# Proteome of mitochondria isolated from wild-type human HEK293 cells (1 to 420 of 2940)

Mitochondria were isolated from wild-type human HEK293 cells, digested with trypsin and measured by label-free mass spectrometry. These cells were the wild-type reference in a study of the small TIM chaperones Tim8a, Tim8b and Tim13, which sit in the mitochondrial intermembrane space and are proposed to help assemble cytochrome c oxidase (Complex IV).

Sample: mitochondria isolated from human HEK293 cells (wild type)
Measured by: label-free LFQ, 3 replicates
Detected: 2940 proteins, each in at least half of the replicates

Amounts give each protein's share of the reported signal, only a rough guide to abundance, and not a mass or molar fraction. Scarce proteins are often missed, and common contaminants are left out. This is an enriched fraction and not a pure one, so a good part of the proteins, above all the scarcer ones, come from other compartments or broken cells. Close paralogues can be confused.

gene	name	share (ppm)
HSPD1	60 kDa heat shock protein, mitochondrial	46000
HSPA9	Stress-70 protein, mitochondrial	29000
ATP5F1B	ATP synthase F(1) complex subunit beta, mitochondrial	25000
ATP5F1A	ATP synthase F(1) complex subunit alpha, mitochondrial	17000
C1QBP	Complement component 1 Q subcomponent-binding protein, mitochondrial	16000
SHMT2	Serine hydroxymethyltransferase, mitochondrial	14000
LRPPRC	Leucine-rich PPR motif-containing protein, mitochondrial	14000
SLC25A5	ADP/ATP translocase 2	13000
MDH2	Malate dehydrogenase, mitochondrial	13000
TUFM	Elongation factor Tu, mitochondrial	12000
GOT2	Aspartate aminotransferase, mitochondrial	12000
PRDX3	Thioredoxin-dependent peroxide reductase, mitochondrial	10000
PHB1	Prohibitin 1	9900
ACTG1/ACTB	Actin, cytoplasmic 2	9800
VDAC1	Non-selective voltage-gated ion channel VDAC1	9800
HSPE1	10 kDa heat shock protein, mitochondrial	9100
TRAP1	Heat shock protein 75 kDa, mitochondrial	8800
CS	Citrate synthase, mitochondrial	8200
OAT	Ornithine aminotransferase, mitochondrial	7700
ALDH18A1	Delta-1-pyrroline-5-carboxylate synthase	7300
AK2	Adenylate kinase 2, mitochondrial	5900
SDHA	Succinate dehydrogenase [ubiquinone] flavoprotein subunit, mitochondrial	5800
VDAC2	Non-selective voltage-gated ion channel VDAC2	5700
GAPDH	Glyceraldehyde-3-phosphate dehydrogenase	5700
DLD	Dihydrolipoyl dehydrogenase, mitochondrial	5200
GATD3	Glutamine amidotransferase-like class 1 domain-containing protein 3, mitochondrial	5100
PHB2	Prohibitin-2	5000
IMMT	MICOS complex subunit MIC60	5000
GLUD1/GLUD2	Glutamate dehydrogenase 1, mitochondrial	4700
ACAT1	Acetyl-CoA acetyltransferase, mitochondrial	4600
UQCRC1	Cytochrome b-c1 complex subunit 1, mitochondrial	4600
COX4I1	Cytochrome c oxidase subunit 4 isoform 1, mitochondrial	4200
ATAD3A	ATPase family AAA domain-containing protein 3A	4200
LONP1	Lon protease homolog, mitochondrial	4200
HSD17B10	3-hydroxyacyl-CoA dehydrogenase type-2	4200
PPIF	Peptidyl-prolyl cis-trans isomerase F, mitochondrial	4100
COX5A	Cytochrome c oxidase subunit 5A, mitochondrial	4100
ECHS1	Enoyl-CoA hydratase, mitochondrial	4100
PKM	Pyruvate kinase PKM	3900
AIFM1	Apoptosis-inducing factor 1, mitochondrial	3900
ACO2	Aconitate hydratase, mitochondrial	3800
SSBP1	Single-stranded DNA-binding protein, mitochondrial	3700
HADHA	Trifunctional enzyme subunit alpha, mitochondrial	3600
ATP5PD	ATP synthase peripheral stalk subunit d, mitochondrial	3600
H2AC20/H2AC18/H2AC14/…	Histone H2A type 2-C	3600
ETFA	Electron transfer flavoprotein subunit alpha, mitochondrial	3500
ACAA2	3-ketoacyl-CoA thiolase, mitochondrial	3500
ACTN4	Alpha-actinin-4	3500
SLC25A3	Solute carrier family 25 member 3	3300
HSP90AB1	Heat shock protein HSP 90-beta	3300
PITRM1	Presequence protease, mitochondrial	3300
UQCRC2	Cytochrome b-c1 complex subunit 2, mitochondrial	3200
SFXN1	Sideroflexin-1	3100
ALDOA	Fructose-bisphosphate aldolase A	3100
ALDH2	Aldehyde dehydrogenase, mitochondrial	3100
IDH3A	Isocitrate dehydrogenase [NAD] subunit alpha, mitochondrial	3000
COX6B1	Cytochrome c oxidase subunit 6B1	3000
H2BC4/H2BC12L/H2BC12/…	Histone H2B type 1-C/E/F/G/I	3000
ENO1	Alpha-enolase	2900
HSPA1A/HSPA1B	Heat shock 70 kDa protein 1A	2900
OXCT1	Succinyl-CoA:3-ketoacid coenzyme A transferase 1, mitochondrial	2800
HSP90B1	Endoplasmin	2800
SLIRP	SRA stem-loop-interacting RNA-binding protein, mitochondrial	2800
DARS2	Aspartate--tRNA ligase, mitochondrial	2700
SOD2	Superoxide dismutase [Mn], mitochondrial	2700
TFAM	Transcription factor A, mitochondrial	2700
HADHB	Trifunctional enzyme subunit beta, mitochondrial	2700
IARS2	Isoleucine--tRNA ligase, mitochondrial	2600
TUBA1B/TUBA4A	Tubulin alpha-1B chain	2600
ECH1	Delta(3,5)-Delta(2,4)-dienoyl-CoA isomerase, mitochondrial	2600
ETFB	Electron transfer flavoprotein subunit beta	2500
TUBB4B	Tubulin beta-4B chain	2500
PDHB	Pyruvate dehydrogenase E1 component subunit beta, mitochondrial	2500
EEF1A1/EEF1A1P5	Elongation factor 1-alpha 1	2400
STOML2	Stomatin-like protein 2, mitochondrial	2400
HSPA8	Heat shock cognate 71 kDa protein	2400
VDAC3	Non-selective voltage-gated ion channel VDAC3	2400
DHX30	ATP-dependent RNA helicase DHX30	2400
GRSF1	G-rich sequence factor 1	2400
MRPL12	Large ribosomal subunit protein bL12m	2300
ATP5PB	ATP synthase peripheral stalk subunit b, mitochondrial	2300
PMPCA	Mitochondrial-processing peptidase subunit alpha	2300
EEF2	Elongation factor 2	2300
H4C1	Histone H4	2300
SDHB	Succinate dehydrogenase [ubiquinone] iron-sulfur subunit, mitochondrial	2300
COX5B	Cytochrome c oxidase subunit 5B, mitochondrial	2300
TIMM44	Mitochondrial import inner membrane translocase subunit TIM44	2200
FH	Fumarate hydratase, mitochondrial	2200
LETM1	Mitochondrial proton/calcium exchanger protein	2200
PDHA1	Pyruvate dehydrogenase E1 component subunit alpha, somatic form, mitochondrial	2200
PPIA	Peptidyl-prolyl cis-trans isomerase A	2200
ME2	NAD-dependent malic enzyme, mitochondrial	2100
CKMT1A	Creatine kinase U-type, mitochondrial	2100
ATP5PF	ATP synthase peripheral stalk subunit F6, mitochondrial	2100
NDUFS1	NADH-ubiquinone oxidoreductase 75 kDa subunit, mitochondrial	2000
TOMM70	Mitochondrial import receptor subunit TOM70	2000
PMPCB	Mitochondrial-processing peptidase subunit beta	2000
CANX	Calnexin	2000
CYC1	Cytochrome c1, heme protein, mitochondrial	2000
SLC25A13	Electrogenic aspartate/glutamate antiporter SLC25A13, mitochondrial	2000
MTHFD1L	Monofunctional C1-tetrahydrofolate synthase, mitochondrial	2000
ALDH7A1	Alpha-aminoadipic semialdehyde dehydrogenase	1900
TOMM40	Mitochondrial import receptor subunit TOM40 homolog	1900
OPA1	Dynamin-like GTPase OPA1, mitochondrial	1900
CALR	Calreticulin	1900
ATP1A1	Sodium/potassium-transporting ATPase subunit alpha-1	1900
MYH9	Myosin-9	1900
NNT	NAD(P) transhydrogenase, mitochondrial	1900
PGAM5	Serine/threonine-protein phosphatase PGAM5, mitochondrial	1900
TIMM50	Mitochondrial import inner membrane translocase subunit TIM50	1900
SLC25A1	Tricarboxylate transport protein, mitochondrial	1800
TIMM13	Mitochondrial import inner membrane translocase subunit Tim13	1800
VIM	Vimentin	1800
GK/GK3	Glycerol kinase	1800
PYCR2	Pyrroline-5-carboxylate reductase 2	1800
TOMM22	Mitochondrial import receptor subunit TOM22 homolog	1800
TSFM	Elongation factor Ts, mitochondrial	1800
ATP5F1C	ATP synthase F(1) complex subunit gamma, mitochondrial	1800
SARS2	Serine--tRNA ligase, mitochondrial	1800
HSPA5	Endoplasmic reticulum chaperone BiP	1700
ALDH1B1	Aldehyde dehydrogenase X, mitochondrial	1700
HADH	Hydroxyacyl-coenzyme A dehydrogenase, mitochondrial	1700
GRPEL1	GrpE protein homolog 1, mitochondrial	1700
TRMT10C	tRNA methyltransferase 10 homolog C	1700
SLC25A6	ADP/ATP translocase 3	1600
GLS	Glutaminase kidney isoform, mitochondrial	1600
SPTAN1	Spectrin alpha chain, non-erythrocytic 1	1600
AGK	Acylglycerol kinase, mitochondrial	1600
FLNA	Filamin-A	1600
PRDX1	Peroxiredoxin-1	1600
IDH3B	Isocitrate dehydrogenase [NAD] subunit beta, mitochondrial	1500
CKB	Creatine kinase B-type	1500
NDUFS2	NADH dehydrogenase [ubiquinone] iron-sulfur protein 2, mitochondrial	1500
H1-4/H1-3	Histone H1.4	1500
TBRG4	FAST kinase domain-containing protein 4	1400
AFG3L2	Mitochondrial inner membrane m-AAA protease component AFG3L2	1400
CPOX	Oxygen-dependent coproporphyrinogen-III oxidase, mitochondrial	1400
IDH2	Isocitrate dehydrogenase [NADP], mitochondrial	1400
MCCC2	Methylcrotonoyl-CoA carboxylase beta chain, mitochondrial	1400
OGDH	2-oxoglutarate dehydrogenase complex component E1	1400
DLAT	Dihydrolipoyllysine-residue acetyltransferase component of pyruvate dehydrogenase complex, mitochondrial	1400
NDUFAB1	Acyl carrier protein, mitochondrial	1400
CYB5R3	NADH-cytochrome b5 reductase 3	1400
ACADM	Medium-chain specific acyl-CoA dehydrogenase, mitochondrial	1400
ATP5PO	ATP synthase peripheral stalk subunit OSCP, mitochondrial	1400
PARP1	Poly [ADP-ribose] polymerase 1	1400
MT-CO2	Cytochrome c oxidase subunit 2	1400
PNPT1	Polyribonucleotide nucleotidyltransferase 1, mitochondrial	1300
COX6C	Cytochrome c oxidase subunit 6C	1300
PDIA3	Protein disulfide-isomerase A3	1300
UQCRFS1/UQCRFS1P1	Cytochrome b-c1 complex subunit Rieske, mitochondrial	1300
CHCHD3	MICOS complex subunit MIC19	1300
MTHFD2	Bifunctional methylenetetrahydrofolate dehydrogenase/cyclohydrolase, mitochondrial	1300
LAP3	Cytosol aminopeptidase	1300
ACADSB	Short/branched chain specific acyl-CoA dehydrogenase, mitochondrial	1300
NDUFA8	NADH dehydrogenase [ubiquinone] 1 alpha subcomplex subunit 8	1300
DLST	Dihydrolipoyllysine-residue succinyltransferase component of 2-oxoglutarate dehydrogenase complex, mitochondrial	1300
BCAT2	Branched-chain-amino-acid aminotransferase, mitochondrial	1200
HDHD5	Haloacid dehalogenase-like hydrolase domain-containing 5	1200
CLPX	ATP-dependent clpX-like chaperone, mitochondrial	1200
COA6	Cytochrome c oxidase assembly factor 6 homolog	1200
HNRNPA1/HNRNPA1L2	Heterogeneous nuclear ribonucleoprotein A1	1200
PTCD3	Small ribosomal subunit protein mS39	1200
AARS2	Alanine--tRNA ligase, mitochondrial	1200
YARS2	Tyrosine--tRNA ligase, mitochondrial	1200
P4HB	Protein disulfide-isomerase	1200
NME2	Nucleoside diphosphate kinase B	1200
FASN	Fatty acid synthase	1200
AASS	Alpha-aminoadipic semialdehyde synthase, mitochondrial	1100
HSP90AA1	Heat shock protein HSP 90-alpha	1100
SAMM50	Sorting and assembly machinery component 50 homolog	1100
SPTBN1	Spectrin beta chain, non-erythrocytic 1	1100
SUCLG1	Succinate--CoA ligase [ADP/GDP-forming] subunit alpha, mitochondrial	1100
MYH10	Myosin-10	1100
CYCS	Cytochrome c	1100
MRPS27	Small ribosomal subunit protein mS27	1100
TACO1	Translational activator of cytochrome c oxidase 1	1100
TOMM20	Mitochondrial import receptor subunit TOM20 homolog	1100
GFM1	Elongation factor G, mitochondrial	1100
AK4	Adenylate kinase 4, mitochondrial	1100
ATP5F1D	ATP synthase F(1) complex subunit delta, mitochondrial	1100
NIPSNAP1	Protein NipSnap homolog 1	1100
MRPS34	Small ribosomal subunit protein mS34	1100
DAP3	Small ribosomal subunit protein mS29	1100
MRPS31	Small ribosomal subunit protein mS31	1100
DNAJA3	DnaJ homolog subfamily A member 3, mitochondrial	1000
NDUFA4	Cytochrome c oxidase subunit NDUFA4	1000
MRPS22	Small ribosomal subunit protein mS22	1000
UQCRH	Cytochrome b-c1 complex subunit 6, mitochondrial	1000
NDUFV1	NADH dehydrogenase [ubiquinone] flavoprotein 1, mitochondrial	1000
SUCLA2	Succinate--CoA ligase [ADP-forming] subunit beta, mitochondrial	1000
MRPS9	Small ribosomal subunit protein uS9m	1000
NDUFS3	NADH dehydrogenase [ubiquinone] iron-sulfur protein 3, mitochondrial	1000
MRPL37	Large ribosomal subunit protein mL37	1000
ACOT1	Acyl-coenzyme A thioesterase 1	1000
DYNC1H1	Cytoplasmic dynein 1 heavy chain 1	1000
ALDH5A1	Succinate-semialdehyde dehydrogenase, mitochondrial	990
HNRNPA2B1	Heterogeneous nuclear ribonucleoproteins A2/B1	990
UQCRB	Cytochrome b-c1 complex subunit 7	990
SLC25A11	Mitochondrial 2-oxoglutarate/malate carrier protein	980
OCIAD1	OCIA domain-containing protein 1	980
ACADVL	Very long-chain specific acyl-CoA dehydrogenase, mitochondrial	960
GPD2	Glycerol-3-phosphate dehydrogenase, mitochondrial	950
NDUFA5	NADH dehydrogenase [ubiquinone] 1 alpha subcomplex subunit 5	950
ATAD1	Outer mitochondrial transmembrane helix translocase	940
MMUT	Methylmalonyl-CoA mutase, mitochondrial	940
ECI1	Enoyl-CoA delta isomerase 1, mitochondrial	930
LRRC59	Leucine-rich repeat-containing protein 59	930
CLPP	ATP-dependent Clp protease proteolytic subunit, mitochondrial	930
TST	Thiosulfate sulfurtransferase	910
ECI2	Enoyl-CoA delta isomerase 2	900
RPS27A/UBA52/UBB/…	Ubiquitin-ribosomal protein eS31 fusion protein	890
MRPS35	Small ribosomal subunit protein mS35	890
NDUFA9	NADH dehydrogenase [ubiquinone] 1 alpha subcomplex subunit 9, mitochondrial	890
CLPB	Mitochondrial disaggregase	870
NDUFV3	NADH dehydrogenase [ubiquinone] flavoprotein 3, mitochondrial	870
GLA	Alpha-galactosidase A	870
H3-3A	Histone H3.3	860
SCO2	Protein SCO2 homolog, mitochondrial	850
NDUFB10	NADH dehydrogenase [ubiquinone] 1 beta subcomplex subunit 10	850
HIBCH	3-hydroxyisobutyryl-CoA hydrolase, mitochondrial	850
GLRX5	Glutaredoxin-related protein 5, mitochondrial	850
POLDIP2	Polymerase delta-interacting protein 2	850
LDHB	L-lactate dehydrogenase B chain	850
PRDX5	Peroxiredoxin-5, mitochondrial	850
TXN2	Thioredoxin, mitochondrial	840
IVD	Isovaleryl-CoA dehydrogenase, mitochondrial	840
TARS2	Threonine--tRNA ligase, mitochondrial	830
PRDX4	Peroxiredoxin-4	820
EIF5A/EIF5AL1/EIF5A2	Eukaryotic translation initiation factor 5A-1	820
PSAP	Prosaposin	810
UQCRQ	Cytochrome b-c1 complex subunit 8	810
SLC25A10	Mitochondrial dicarboxylate carrier	800
CHCHD4	Mitochondrial intermembrane space import and assembly protein 40	790
MTCH2	Mitochondrial carrier homolog 2	790
MRPS7	Small ribosomal subunit protein uS7m	790
MRPL39	Large ribosomal subunit protein mL39	790
ALDH4A1	Delta-1-pyrroline-5-carboxylate dehydrogenase, mitochondrial	780
CPT2	Carnitine O-palmitoyltransferase 2, mitochondrial	770
YME1L1	ATP-dependent zinc metalloprotease YME1L1	770
NIPSNAP2	Protein NipSnap homolog 2	770
MRPL46	Large ribosomal subunit protein mL46	770
BCKDHA	2-oxoisovalerate dehydrogenase subunit alpha, mitochondrial	750
TPI1	Triosephosphate isomerase	750
CARS2	Probable cysteine--tRNA ligase, mitochondrial	750
MIPEP	Mitochondrial intermediate peptidase	740
NDUFS6	NADH dehydrogenase [ubiquinone] iron-sulfur protein 6, mitochondrial	740
NT5DC2	5'-nucleotidase domain-containing protein 2	740
BSG	Basigin	740
FECH	Ferrochelatase, mitochondrial	740
HEXB	Beta-hexosaminidase subunit beta	740
GLDC	Glycine dehydrogenase (decarboxylating), mitochondrial	730
LYRM7	Complex III assembly factor LYRM7	720
LMNB1	Lamin-B1	720
ABHD10	Palmitoyl-protein thioesterase ABHD10, mitochondrial	710
CHCHD2/CHCHD2P9	Coiled-coil-helix-coiled-coil-helix domain-containing protein 2	710
EZR	Ezrin	710
FDXR	NADPH:adrenodoxin oxidoreductase, mitochondrial	710
ANXA2/ANXA2P2	Annexin A2	700
NDUFAF2	NADH dehydrogenase [ubiquinone] 1 alpha subcomplex assembly factor 2	700
TUBB	Tubulin beta chain	700
GPI	Glucose-6-phosphate isomerase	690
AK3	GTP:AMP phosphotransferase AK3, mitochondrial	690
MRPL53	Large ribosomal subunit protein mL53	690
COX17	Cytochrome c oxidase copper chaperone	690
ALDH6A1	Methylmalonate-semialdehyde/malonate-semialdehyde dehydrogenase [acylating], mitochondrial	690
MRPL38	Large ribosomal subunit protein mL38	680
CRTAP	Cartilage-associated protein	680
CLTC	Clathrin heavy chain 1	680
PFN1	Profilin-1	670
SUCLG2	Succinate--CoA ligase [GDP-forming] subunit beta, mitochondrial	670
IPO5	Importin-5	670
ACAD9	Complex I assembly factor ACAD9, mitochondrial	670
HMGB1/HMGB1P1	High mobility group protein B1	660
NFS1	Cysteine desulfurase	660
HK1	Hexokinase-1	660
NDUFV2	NADH dehydrogenase [ubiquinone] flavoprotein 2, mitochondrial	660
MRPL45	Large ribosomal subunit protein mL45	660
CYB5B	Cytochrome b5 type B	660
GPT2	Alanine aminotransferase 2	660
HNRNPU	Heterogeneous nuclear ribonucleoprotein U	660
DIABLO	Diablo IAP-binding mitochondrial protein	650
MRPS23	Small ribosomal subunit protein mS23	650
NDUFA10	NADH dehydrogenase [ubiquinone] 1 alpha subcomplex subunit 10, mitochondrial	650
MRPS18B	Small ribosomal subunit protein mS40	650
FAM162A	Protein FAM162A	650
OXA1L	Mitochondrial inner membrane protein OXA1L	650
PPA2	Inorganic pyrophosphatase 2, mitochondrial	650
HINT2	Adenosine 5'-monophosphoramidase HINT2	640
PDHX	Pyruvate dehydrogenase protein X component, mitochondrial	640
MTX2	Metaxin-2	640
SLC25A24	Mitochondrial adenyl nucleotide antiporter SLC25A24	640
VWA8	von Willebrand factor A domain-containing protein 8	630
IQGAP1	Ras GTPase-activating-like protein IQGAP1	630
SUPV3L1	ATP-dependent RNA helicase SUPV3L1, mitochondrial	630
GANAB	Neutral alpha-glucosidase AB	630
CKAP4	Cytoskeleton-associated protein 4	630
NDUFS5	NADH dehydrogenase [ubiquinone] iron-sulfur protein 5	630
MRPS6	Small ribosomal subunit protein bS6m	630
MT-ATP8	ATP synthase F(0) complex subunit 8	620
POLRMT	DNA-directed RNA polymerase, mitochondrial	620
PARK7	Parkinson disease protein 7	620
IDH3G	Isocitrate dehydrogenase [NAD] subunit gamma, mitochondrial	610
YWHAE	14-3-3 protein epsilon	610
ATP2A2	Sarcoplasmic/endoplasmic reticulum calcium ATPase 2	610
COX6A1	Cytochrome c oxidase subunit 6A1, mitochondrial	610
ATP5MK	ATP synthase F(0) complex subunit k, mitochondrial	610
MYL6	Myosin light polypeptide 6	600
TIMM8A	Mitochondrial import inner membrane translocase subunit Tim8 A	600
TIMM9	Mitochondrial import inner membrane translocase subunit Tim9	600
GCSH	Glycine cleavage system H protein, mitochondrial	600
PGRMC1	Membrane-associated progesterone receptor component 1	600
MTPAP	Poly(A) RNA polymerase, mitochondrial	600
COA7	Cytochrome c oxidase assembly factor 7	590
HIBADH	3-hydroxyisobutyrate dehydrogenase, mitochondrial	590
FASTKD5	FAST kinase domain-containing protein 5, mitochondrial	590
MRPL15	Large ribosomal subunit protein uL15m	590
LARS2	Leucine--tRNA ligase, mitochondrial	580
SLC25A4	ADP/ATP translocase 1	570
TTC19	Tetratricopeptide repeat protein 19, mitochondrial	570
PPIB	Peptidyl-prolyl cis-trans isomerase B	570
MRPL50	Large ribosomal subunit protein mL50	570
MIX23	Protein MIX23	570
SCO1	Protein SCO1 homolog, mitochondrial	570
CCT2	T-complex protein 1 subunit beta	560
CRYZ	Quinone oxidoreductase	560
PDIA4	Protein disulfide-isomerase A4	560
NDUFAF4	NADH dehydrogenase [ubiquinone] 1 alpha subcomplex assembly factor 4	560
NUDT19	Acyl-coenzyme A diphosphatase NUDT19	560
MRPS25	Small ribosomal subunit protein mS25	560
NDUFB9	NADH dehydrogenase [ubiquinone] 1 beta subcomplex subunit 9	550
MRPL17	Large ribosomal subunit protein bL17m	550
NDUFS8	NADH dehydrogenase [ubiquinone] iron-sulfur protein 8, mitochondrial	550
CPVL	Probable serine carboxypeptidase CPVL	550
IRS4	Insulin receptor substrate 4	540
GCDH	Glutaryl-CoA dehydrogenase, mitochondrial	540
HSD17B4	Peroxisomal multifunctional enzyme type 2	540
MRPS30	Large ribosomal subunit protein mL65	540
SOD1	Superoxide dismutase [Cu-Zn]	540
ELAC2	Zinc phosphodiesterase ELAC protein 2	540
GSR	Glutathione reductase, mitochondrial	530
ATP5MF	ATP synthase F(0) complex subunit f, mitochondrial	530
CISD1	CDGSH iron-sulfur domain-containing protein 1	530
COQ8A	Atypical kinase COQ8A, mitochondrial	530
MTX1	Metaxin-1	530
PRKCSH	Glucosidase 2 subunit beta	530
RPN1	Dolichyl-diphosphooligosaccharide--protein glycosyltransferase subunit 1	530
ETFDH	Electron transfer flavoprotein-ubiquinone oxidoreductase, mitochondrial	520
ACOT9	Acyl-coenzyme A thioesterase 9, mitochondrial	520
ATP5ME	ATP synthase F(0) complex subunit e, mitochondrial	510
ATP5IF1	ATPase inhibitor, mitochondrial	510
MRPL4	Large ribosomal subunit protein uL4m	510
PC	Pyruvate carboxylase, mitochondrial	500
MT-CO1	Cytochrome c oxidase subunit 1	500
NDUFB11	NADH dehydrogenase [ubiquinone] 1 beta subcomplex subunit 11, mitochondrial	500
MRPS5	Small ribosomal subunit protein uS5m	500
CCT8	T-complex protein 1 subunit theta	500
NDUFAF3	NADH dehydrogenase [ubiquinone] 1 alpha subcomplex assembly factor 3	490
CYB5R1	NADH-cytochrome b5 reductase 1	490
MRPL58	Large ribosomal subunit protein mL62	490
CCT5	T-complex protein 1 subunit epsilon	490
ATP1B3	Sodium/potassium-transporting ATPase subunit beta-3	490
GADD45GIP1	Large ribosomal subunit protein mL64	490
ARG2	Arginase-2, mitochondrial	490
MMAB	Corrinoid adenosyltransferase MMAB	490
MRPL28	Large ribosomal subunit protein bL28m	480
FAHD1	Oxaloacetate tautomerase FAHD1, mitochondrial	480
EPB41L2	Band 4.1-like protein 2	480
PRKDC	DNA-dependent protein kinase catalytic subunit	480
ATP5MG	ATP synthase F(0) complex subunit g, mitochondrial	470
RMDN3	Regulator of microtubule dynamics protein 3	470
TIMM8B	Mitochondrial import inner membrane translocase subunit Tim8 B	470
COA3	Cytochrome c oxidase assembly factor 3 homolog, mitochondrial	470
MRPL11	Large ribosomal subunit protein uL11m	470
CFL1	Cofilin-1	470
CTSD	Cathepsin D	470
MRPL47	Large ribosomal subunit protein uL29m	470
PGK1	Phosphoglycerate kinase 1	460
MRPL19	Large ribosomal subunit protein bL19m	460
CTSB	Cathepsin B	460
HARS2	Histidine--tRNA ligase, mitochondrial	460
DBT	Lipoamide acyltransferase component of branched-chain alpha-keto acid dehydrogenase complex, mitochondrial	450
NDUFS7	NADH dehydrogenase [ubiquinone] iron-sulfur protein 7, mitochondrial	450
CALM3/CALM2/CALM1	Calmodulin-3	450
PCK2	Phosphoenolpyruvate carboxykinase [GTP], mitochondrial	450
MRPL44	Large ribosomal subunit protein mL44	450
MGST3	Glutathione S-transferase 3, mitochondrial	450
BCL2L13	Bcl-2-like protein 13	450
CCT3	T-complex protein 1 subunit gamma	450
NADK2	NAD kinase 2, mitochondrial	450
HNRNPK	Heterogeneous nuclear ribonucleoprotein K	440
MCAT	Malonyl-CoA-acyl carrier protein transacylase, mitochondrial	440
ACSS1	Acetyl-coenzyme A synthetase 2-like, mitochondrial	440
RPL4	Large ribosomal subunit protein uL4	440
ATPAF1	ATP synthase mitochondrial F1 complex assembly factor 1	440
CTSC	Dipeptidyl peptidase 1	440
PDIA6	Protein disulfide-isomerase A6	440
RHOT2	Mitochondrial Rho GTPase 2	430
MRM3	rRNA methyltransferase 3, mitochondrial	430
RAB7A	Ras-related protein Rab-7a	430
KPNB1	Importin subunit beta-1	430
GGH	Gamma-glutamyl hydrolase	430
HSDL2	Hydroxysteroid dehydrogenase-like protein 2	420
MRPL24	Large ribosomal subunit protein uL24m	420
EEF1G	Elongation factor 1-gamma	420
COX7C	Cytochrome c oxidase subunit 7C, mitochondrial	420
FAM136A	Protein FAM136A	420
MRPS2	Small ribosomal subunit protein uS2m	420
TXNRD2	Thioredoxin reductase 2, mitochondrial	420
MRPL9	Large ribosomal subunit protein bL9m	420
HNRNPL	Heterogeneous nuclear ribonucleoprotein L	420
MRPL16	Large ribosomal subunit protein uL16m	410
MIF	Macrophage migration inhibitory factor	410
MPST	3-mercaptopyruvate sulfurtransferase	410
DNAJC11	DnaJ homolog subfamily C member 11	400
MRPL13	Large ribosomal subunit protein uL13m	400
MRPL49	Large ribosomal subunit protein mL49	400
PCMT1	Protein-L-isoaspartate(D-aspartate) O-methyltransferase	400
SLC3A2	Amino acid transporter heavy chain SLC3A2	400
DHTKD1	2-oxoadipate dehydrogenase complex component E1	400

The most abundant proteins are matrix chaperones (HSP60, mtHSP70, HSP10, TRAP1), ATP synthase F1 subunits and core enzymes of the citric acid cycle and amino acid metabolism, as expected for mitochondria from a proliferating cell line. Some cytosolic proteins such as actin, GAPDH, pyruvate kinase and HSP90 are also present, along with a histone, which is normal for a crude organelle preparation.